2-Methylglutamic acid

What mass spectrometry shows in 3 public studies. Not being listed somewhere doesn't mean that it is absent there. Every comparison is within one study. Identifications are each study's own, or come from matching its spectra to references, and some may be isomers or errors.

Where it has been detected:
prostate (Homo sapiens)	1 study
blood plasma (Mus musculus)	1 study
liver (Rattus norvegicus)	1 study